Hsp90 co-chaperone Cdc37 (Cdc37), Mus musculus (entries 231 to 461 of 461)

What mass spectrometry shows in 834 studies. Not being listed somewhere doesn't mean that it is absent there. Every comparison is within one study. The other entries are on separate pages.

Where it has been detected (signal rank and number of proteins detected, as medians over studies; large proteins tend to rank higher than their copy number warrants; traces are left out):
* gonadal white adipocytes | rank 1400 of 7600 (1 study)
* intestinal epithelial cells | rank 1400 of 7300 (1 study)
* submandibular gland | rank 990 of 3900 (1 study)
* oocytes | rank 720 of 2000 (7 studies, 220 to 1300)
* 8-cell embryo | rank 700 of 1900 (4 studies, 620 to 1100)
* pancreatic epithelial cells | rank 1200 of 5400 (1 study)
* AML cells | rank 1200 of 5600 (1 study)
* cerebral cortex | rank 1100 of 4500 (15 studies, middle half 1000 to 1200)
* 4-cell embryo | rank 670 of 1700 (4 studies, 580 to 930)
* intestine | rank 1400 of 7600 (3 studies, 1100 to 1400)
* pancreas | rank 1400 of 7000 (3 studies, 1200 to 1400)
* aorta | rank 860 of 2800 (6 studies, 400 to 2000)
* rectus femoris muscle | rank 860 of 2700 (1 study)
* alveolar type 2 cells | rank 1000 of 3700 (1 study)
* muscle | rank 990 of 3500 (2 studies, 950 to 1000)
* aortic root | rank 830 of 2400 (1 study)
* heart | rank 1000 of 3600 (33 studies, middle half 820 to 1400)
* synovial fluid | rank 750 of 2000 (1 study)
* bone marrow inflammatory monocytes | rank 1400 of 6700 (1 study)
* bone marrow-derived dendritic cells (Mus musculus with Murine coronavirus) | rank 860 of 2600 (1 study)
* spinal cord stem cell cultures | rank 1200 of 4900 (1 study)
* 2-cell embryo | rank 740 of 1800 (2 studies, 680 to 800)
* morula | rank 850 of 2400 (4 studies, 560 to 1200)
* cecum | rank 1100 of 4200 (1 study)
* back skin | rank 1100 of 3600 (1 study)
* ileum | rank 1100 of 3800 (2 studies, 560 to 1600)
* cortex | rank 1000 of 3400 (4 studies, 930 to 2200)
* cardiac outflow tract | rank 1400 of 6200 (1 study)
* kidney | rank 1300 of 5200 (24 studies, middle half 1000 to 1700)
* subcutaneous adipose tissue | rank 1400 of 6200 (2 studies, 1200 to 1700)
* forebrain excitatory neurons | rank 1300 of 4700 (1 study)
* skin | rank 960 of 2600 (4 studies, 840 to 1100)
* glomerulus | rank 1400 of 5100 (4 studies, 500 to 2100)
* colon epithelial cells | rank 1300 of 4700 (5 studies, 780 to 1700)
* lymph node fibroblastic reticular cells | rank 990 of 2800 (1 study)
* alveolar macrophages | rank 1200 of 4000 (1 study)
* brown adipose tissue | rank 1300 of 4500 (10 studies, middle half 1100 to 1400)
* liver | rank 1300 of 4800 (85 studies, middle half 1100 to 1600)
* Hoxb8-derived neutrophils | rank 1200 of 3900 (1 study)
* forepaw | rank 1100 of 3500 (1 study)
* bone marrow-derived macrophages (Mus musculus with Mycobacterium avium) | rank 900 of 2100 (1 study)
* glomeruli | rank 1900 of 9700 (1 study)
* cardiomyocytes | rank 1500 of 5800 (2 studies, 640 to 2400)
* astrocytes | rank 1600 of 6800 (2 studies, 1500 to 1800)
* ear dermis | rank 880 of 2000 (1 study)
* hippocampal neurons | rank 1700 of 7300 (2 studies, 1500 to 1900)
* mesangial cells | rank 1200 of 3500 (1 study)
* primary hepatocytes | rank 1400 of 4900 (2 studies, 1100 to 1800)
* colon | rank 1200 of 3300 (12 studies, middle half 1000 to 1200)
* dentate gyrus granule cell layer | rank 1200 of 3700 (1 study)
* ventral mesencephalon | rank 780 of 1500 (1 study)
* hippocampal CA pyramidal cell layer | rank 1200 of 3800 (1 study)
* kidney (Mus musculus with Mouse kidney parvovirus) | rank 930 of 2100 (1 study)
* medial forebrain bundle | rank 790 of 1500 (1 study)
* distal colon | rank 1600 of 6000 (1 study)
* colon crypt stem cells | rank 850 of 1600 (1 study)
* skeletal muscle | rank 1200 of 3500 (14 studies, middle half 910 to 1700)
* colon epithelium (Mus musculus with Citrobacter rodentium) | rank 1700 of 6300 (1 study)
* femur | rank 1700 of 6200 (1 study)
* soleus muscle | rank 1400 of 4500 (6 studies, 940 to 1800)
* quadriceps muscle | rank 1200 of 3100 (3 studies, 690 to 2100)
* caudate putamen | rank 820 of 1500 (1 study)
* metaphase II oocytes | rank 870 of 1600 (1 study)
* cornea | rank 720 of 1100 (1 study)
* rod photoreceptors | rank 700 of 1100 (1 study)
* small intestine epithelium | rank 1400 of 4200 (2 studies, 1400 to 1500)
* forearm bone | rank 1700 of 6400 (1 study)
* circle of Willis | rank 1400 of 4000 (1 study)
* Purkinje cells | rank 1100 of 2600 (1 study)
* nucleus accumbens | rank 950 of 1900 (3 studies, 800 to 1000)
* liver-recruited macrophages | rank 1500 of 4600 (1 study)
* colon (Mus musculus with Citrobacter rodentium) | rank 1500 of 4700 (1 study)
* middle cerebral artery | rank 730 of 1100 (1 study)
* primary neurons | rank 2100 of 9200 (1 study)
* spinal cord neural stem cells | rank 1600 of 5400 (1 study)
* saliva | rank 1200 of 2700 (1 study)
* proximal colon | rank 1700 of 5900 (1 study)
* small mesenteric artery | rank 740 of 1100 (1 study)
* mixed forebrain culture | rank 1300 of 3300 (1 study)
* cortico-hippocampal neurons | rank 1400 of 3800 (1 study)
* colon absorptive progenitor cells | rank 960 of 1600 (1 study)
* pelvis | rank 1900 of 6100 (1 study)
* intestinal crypts | rank 1500 of 3800 (2 studies, 1000 to 1900)
* tibialis anterior muscle | rank 1300 of 3000 (1 study)
* subcutaneous white adipose tissue | rank 1900 of 6100 (3 studies, 1600 to 1900)
* dorsal root ganglion macrophages | rank 1000 of 1900 (1 study)
* gonadal adipose tissue | rank 2000 of 6400 (1 study)
* aortic arch | rank 1100 of 1900 (2 studies, 990 to 1200)
* colon enterocytes | rank 950 of 1500 (1 study)
* C2C12 myotubes | rank 1500 of 3800 (3 studies, 700 to 1800)
* calvaria | rank 1700 of 4600 (1 study)
* inhibitory forebrain neurons | rank 1500 of 3800 (1 study)
* hepatocytes | rank 1800 of 5300 (4 studies, 1300 to 2900)
* sperm | rank 1600 of 4200 (3 studies, 1000 to 2200)
* motor cortex | rank 1100 of 2100 (1 study)
* heart infarct border zone | rank 1400 of 2900 (1 study)
* cortical projection neurons | rank 980 of 1400 (1 study)
* cultured hippocampal neurons | rank 1700 of 4400 (1 study)
* pulmonary artery smooth muscle cells | rank 1200 of 2200 (1 study)
* cerebrospinal fluid | rank 1500 of 2800 (1 study)
* blood plasma | rank 1400 of 2400 (1 study)
* gastrocnemius muscle | rank 1900 of 4100 (3 studies, 1000 to 2200)
* MIN6 cells | rank 2300 of 5600 (2 studies, 990 to 3600)
* nucleus pulposus | rank 2100 of 4300 (1 study)
* lens fiber cells | rank 1600 of 2400 (1 study)
* kidney tubules | rank 2600 of 6100 (2 studies, 2500 to 2800)
* mammary xenograft tumor (Homo sapiens with Mus musculus) | rank 5200 of 8100 (1 study)
* hippocampal graft (Homo sapiens with Mus musculus) | rank 5100 of 7600 (1 study)

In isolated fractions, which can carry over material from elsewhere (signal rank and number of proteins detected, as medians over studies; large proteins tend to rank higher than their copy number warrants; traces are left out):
* bone marrow, cytoplasm | rank 330 of 7300 (1 study)
* MH-S cells, extracellular vesicles | rank 260 of 4300 (1 study)
* heart left ventricle, soluble fraction | rank 360 of 5500 (1 study)
* mesothelial cells, cytosol | rank 340 of 4200 (1 study)
* brain microvessels, microvascular fragments | rank 520 of 9100 (1 study)
* small intestinal epithelial cells, cytosol | rank 440 of 4900 (1 study)
* MC38 cells, culture medium | rank 270 of 1800 (1 study)
* hippocampus, cytosol | rank 640 of 7800 (1 study)
* embryonic stem cells, cytosol | rank 420 of 3300 (1 study)
* brain, extracellular vesicles | rank 450 of 3700 (1 study)
* cancer-associated fibroblasts, culture medium | rank 440 of 3400 (1 study)
* liver, post-nuclear supernatant | rank 510 of 3800 (1 study)
* bone marrow-derived dendritic cells, phagosomes | rank 390 of 2300 (1 study)
* embryonic fibroblasts, cytoplasm | rank 370 of 2000 (1 study)
* cerebral cortex, cytosol | rank 760 of 8200 (1 study)
* C2C12 cells, cytoplasm | rank 700 of 6900 (1 study)
* pancreas, soluble fraction | rank 570 of 4000 (1 study)
* pancreatic cancer cells, culture medium | rank 500 of 2800 (1 study)
* cortical neuron neurites, neurites | rank 660 of 4500 (1 study)
* brain endothelial cells, culture medium | rank 470 of 2000 (1 study)
* cortical neuron soma, soma | rank 850 of 5800 (1 study)
* gonadal white adipocytes, culture medium | rank 930 of 6900 (1 study)
* hippocampus, soluble fraction | rank 430 of 1500 (1 study)
* cortical cultures, culture medium (Mus musculus with Human alphaherpesvirus 1) | rank 580 of 2600 (1 study)
* fibroblasts, culture medium | rank 520 of 1900 (2 studies, 420 to 620)
* cortical cultures, culture medium | rank 600 of 2500 (1 study)
* cerebral cortex, synaptoneurosomes | rank 1100 of 8600 (1 study)
* epiblast stem cells, chromatin | rank 770 of 4000 (1 study)
* frontal cortex, synaptosomes | rank 680 of 3000 (1 study)
* bone marrow neutrophils, neutrophil extracellular traps | rank 850 of 4600 (1 study)
* brain, synaptic vesicles | rank 710 of 3100 (1 study)
* liver, cytoplasm | rank 1000 of 6600 (1 study)
* bone marrow neutrophils, neutrophil extracellular traps (Mus musculus with SFTS virus) | rank 840 of 4200 (1 study)
* induced regulatory T cells, cell surface | rank 630 of 2400 (1 study)
* T-cell blasts, T-cell immunological synaptosomes | rank 750 of 3300 (1 study)
* stem cells, chromatin | rank 860 of 4300 (1 study)
* T-cell blasts, exosomes | rank 770 of 3500 (1 study)
* embryonic fibroblasts, membranes | rank 800 of 3700 (1 study)
* hepatic stellate cells, cytosol | rank 770 of 3100 (1 study)
* SCLC cells, extracellular vesicles | rank 670 of 2300 (1 study)
* hippocampus, synaptosomes | rank 910 of 4000 (4 studies, 690 to 1400)
* small intestinal epithelial cells, membranes | rank 1200 of 6400 (1 study)
* RAW264.7 cells, phagosomes | rank 760 of 2800 (1 study)
* retina outer nuclear layer, outer nuclear layer | rank 820 of 3200 (1 study)
* retina photoreceptor segments, photoreceptor segments | rank 800 of 3000 (1 study)
* early differentiated embryonic stem cells, chromatin | rank 950 of 4200 (1 study)
* 9091 pancreatic cancer cells, culture medium | rank 780 of 2700 (1 study)
* iKras PDAC cells, OOPS organic phase | rank 770 of 2600 (1 study)
* cerebral cortex, synaptosomes | rank 1400 of 8100 (1 study)
* embryonic stem cells, chromatin | rank 900 of 3500 (3 studies, 850 to 1400)
* brain, synaptoneurosomes | rank 1000 of 4300 (1 study)
* GT1-7 cells, light organelle pellet | rank 910 of 3500 (1 study)
* inferior colliculus, synaptosome-enriched P2 fraction | rank 1100 of 4700 (1 study)
* liver, extracellular matrix | rank 830 of 2800 (1 study)
* astrocytes, culture medium | rank 920 of 3400 (1 study)
* striatum, synaptosomes | rank 1500 of 7800 (1 study)
* bone marrow, membranes | rank 1600 of 8500 (1 study)
* spinal cord, insoluble fraction | rank 1100 of 3800 (1 study)
* embryonic stem cells, nucleus | rank 1300 of 5400 (2 studies, 1000 to 1600)
* brain and spinal cord, myelin | rank 1200 of 4400 (1 study)
* mesothelial cells, membranes | rank 1500 of 6000 (1 study)

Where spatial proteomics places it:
* cytosol | kidney, liver, tibialis anterior muscle, E14TG2a cells

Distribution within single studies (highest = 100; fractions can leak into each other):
* spleen 100, cerebellum 71, telencephalon 42, skeletal muscle 29, down to liver 18
* thymus 100, spleen 62, lung 6
* cultured microglia 100, BV-2 cells 97, microglia 48
* brain 100, liver 51, kidney 43
* brain 100, spleen 96, small intestine 90, bone marrow 88, down to gonadal adipose tissue 48
* fractions of neural stem cells: cytosol 100, whole 54, nucleus 10
* fractions of 4T1 cells: large extracellular vesicles 100, 2800 g pellet 80, blebbisomes 69, small extracellular vesicles 51, down to motile vesicles 39

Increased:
* conditioned medium of lethally irradiated mouse 3T3-J2 fibroblast feeder cells; low-quality vs standard-quality feeder layer, medium at 16 h: 1.6-fold (n=3)
* primary B cells from mouse lymph nodes, activated in culture; LPS + IL-4 stimulation vs naive: 1.8-fold (n=3)
* primary B cells from mouse lymph nodes; activated vs naive: 2.6-fold (n=3)
* CD19+ B cells sorted from lymph nodes of adult C57BL/6 mice; LPS and IL-4 (24 h) vs naive: 1.7-fold (n=3)
* B cells purified from lymph nodes of adult C57BL/6 mice; anti-CD40 (40 h) vs naive: 1.8-fold (n=3)
* B cells purified from lymph nodes of adult C57BL/6 mice; anti-CD40 + IL-4 (40 h) vs naive: 1.7-fold (n=3)
* B cells purified from lymph nodes of adult C57BL/6 mice; anti-IgM (40 h) vs naive: 2-fold (n=3)
* B cells purified from lymph nodes of adult C57BL/6 mice; anti-IgM + anti-CD40 (40 h) vs naive: 2.1-fold (n=3); this study has 2 more such comparisons
* epiblast-like cells differentiated for 48 h from mouse J1 embryonic stem cells vs naive mouse J1 embryonic stem cells cultured in 2i/LIF; epiblast-like cells (48 h differentiation) vs naive embryonic stem cells, both wild type: 1.5-fold (n=3)
* epididymal visceral white adipose tissue of mice; 8 weeks high-fat diet vs 8 weeks regular chow: 2.3-fold (n=5)
* epididymal visceral white adipose tissue of mice; 4 weeks high-fat diet then 4 weeks chow vs 8 weeks regular chow: 2-fold (n=5)
* heart tissue of mice; heterozygous Chchd10 mutant knock-in vs wild type: 1.3-fold (n=4)
* liver of LAP-tTA/tetO-MYC mice; MYC-driven hepatocellular carcinoma (MYC on) vs normal liver (MYC off): 2.1-fold (n=9)
* allograft tumors of mouse melanoma cells grown in C57BL/6 mice; Ndufs4 knockout vs non-targeting control: 1.3-fold (n=4)
* oocyte-like cells (mini-oocytes) induced in culture from mouse embryonic stem cells vs fully grown oocytes collected from ovaries of mice; 4F mini-oocytes (day 21) vs in vivo fully grown oocytes: 1.8-fold (n=3)
* oocyte-like cells (mini-oocytes) induced in culture from mouse embryonic stem cells vs fully grown oocytes collected from ovaries of mice; 8F mini-oocytes (day 21) vs in vivo fully grown oocytes: 1.9-fold (n=3)
* tears of adult female mice; corneal abrasion (18 h) vs basal, in Pax6+/+ mice: 1.9-fold (n=5)
* triceps muscle of mice; exercise training vs sedentary: 1.6-fold (n=5)

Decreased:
* secreted proteins in concentrated culture supernatant of mouse 9091 pancreatic cancer cells; trametinib plus nintedanib (7 days) vs untreated: 2.1-fold (n=3)
* aorta segments of adult male Ldlr-/- mice; angiotensin II infusion vs saline: 1.7-fold (n=48)
* EpCAM+ colonic epithelial cells sorted from distal colon of C57BL/6 mice; C. rodentium-attached vs non-attached cells, wild-type infection at 6 dpi: 1.4-fold (n=3)
* EpCAM+ colonic epithelial cells sorted from distal colon of C57BL/6 mice; C. rodentium-attached vs non-attached cells, CRM12 infection at 6 dpi: 1.4-fold (n=3)
* mouse embryonic fibroblasts and early iPSC colonies during reprogramming with Yamanaka factors; CYLD-deficient vs wild-type, day 3 of reprogramming: 2-fold (n=3)
* mouse embryonic fibroblasts and early iPSC colonies during reprogramming with Yamanaka factors; CYLD-deficient vs wild-type, day 4 of reprogramming: 2.1-fold (n=3)
* chromatin purified by SPACE from 46C mouse embryonic stem cells; 2i + LIF medium vs serum + LIF medium: 1.5-fold (n=2)
* neutrophils differentiated from mouse Hoxb8 cells for 4 days vs mouse Hoxb8 cell-derived progenitors, before differentiation; day 4 neutrophils vs day 0 progenitors, control cells: 2.2-fold (n=3)
* mini-gut organoids grown from mouse Lgr5+ intestinal stem cells in Matrigel; differentiated enterocyte-like state (Wnt inhibition with IWP-2) vs crypt-like state (Wnt stimulation with CHIR99021): 1.7-fold (n=3)
* mini-gut organoids grown in Matrigel from mouse Lgr5+ intestinal stem cells; differentiated (Wnt inhibition, IWP-2) vs crypt-like (Wnt stimulation, CHIR99021): 1.7-fold (n=3)
* mouse embryonic fibroblast (MEF) cells; osmotic stress (sucrose 450 mosm/L, 24 h) vs control medium, both mock transfected: 1.5-fold (n=5)
* sorted male germ cells from mouse testis; zygotene vs leptotene spermatocytes: 1.5-fold (n=3)

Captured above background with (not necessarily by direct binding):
* affinity pull-downs from cultured mouse cells; wild-type bait pull-down vs control pull-down: quantified only in wild-type bait (n=3)
* affinity pull-downs from cultured mouse cells; TBK1 pull-down vs GFP alone: 7.6-fold (n=8)
* affinity pull-downs from cultured mouse cells; TUBA4A pull-down vs GFP alone: 12-fold (n=8)
* anti-GR ChIP pull-downs from mouse embryonic fibroblasts; anti-GR pull-down vs IgG pull-down, in wild-type cells: quantified only in wild-type GR (n=3)
* streptavidin pull-downs of BirA*-fusion proximity labeling in mouse embryonic fibroblasts (MEFs); BirA*-Roquin-1 pull-down vs BirA* alone: 4.2-fold (n=4)
* streptavidin pull-downs of biotinylated proteins from mouse im-PSC-C2 pancreatic fibroblasts; BirA*-ILK proximity labelling vs BirA* control: quantified only in ILK bait (n=3)
* streptavidin pull-downs from plantar paw skin of adult mice fed biotin water; Advillin-Cre TurboID vs Cre-negative control, both given biotin water: quantified only in TurboID peripheral terminals (n=9)
* Cplx4 peptide affinity purifications from detergent extracts of adult mouse retina; wild-type Cplx4 peptide pull-down vs SNARE-binding-deficient mutant Cplx4 peptide pull-down: 2.1-fold (n=6, technical repeats)
* streptavidin pull-downs of APEX2-biotinylated proteins from the striatum of adult mice with Anxa1-Cre-targeted dopamine axons; Anxa1-Cre APEX2 pull-down vs Cre-negative control, Lrrk2 G2019S vehicle: 14-fold (n=3)
* streptavidin pull-downs of APEX2-biotinylated proteins from the substantia nigra pars compacta of adult mice with Anxa1-Cre-targeted dopamine neurons; Anxa1-Cre APEX2 pull-down vs Cre-negative control, Lrrk2 G2019S vehicle: 6.9-fold (n=3)
* streptavidin pull-downs from ventral midbrain of adult mice with APEX2 expressed in dopaminergic neurons; APEX2 labeling vs APEX2-negative control: quantified only in VM APEX2 (n=4)

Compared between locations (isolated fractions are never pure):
* extracellular vesicles from mouse 4T1 breast cancer cells; MoVes vs large EVs: 2.8-fold lower (n=3)
* Mus musculus brain; pericentric heterochromatin vs whole nuclei, brain: quantified only in brain nuclei (n=3)
* Mus musculus; brain capillary fraction vs whole brain lysate: 3.2-fold lower (n=4)
* Mus musculus; GFP-positive interneurons vs GFP-negative cells, both sham: 2.2-fold higher (n=6)
* Mus musculus; kidney vs brain: 1.5-fold lower (n=2)
* Mus musculus; kidney vs brain: 2.4-fold lower (n=2)
* Mus musculus; liver vs brain: 2-fold lower (n=2)
* mouse neural stem cells; nucleus vs whole cell input: 5.2-fold lower (n=4)
* mouse neural stem cells; nucleus vs cytosol: 9.7-fold lower (n=4)
* Mus musculus; telencephalon vs cerebellum: 1.6-fold lower (n=4)

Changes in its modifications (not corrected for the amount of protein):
* S121 phosphorylation (Q61081): ULK1/ULK2 double knockout mouse embryonic fibroblasts; HBSS starvation (1 h) vs fed DMEM, in ULK1-re-expressing cells: 1.6-fold higher (n=5)
* Y279 phosphotyrosine (Q61081): mouse NMuMG mammary epithelial cells stably expressing the indicated construct; Fgfr2 lacking exon 18 vs full-length Fgfr2: 2.9-fold higher (n=3)
* Y4 phosphotyrosine (Q61081): mouse NMuMG mammary epithelial cells stably expressing the indicated construct; Fgfr2 lacking exon 18 vs full-length Fgfr2: 2.8-fold higher (n=3)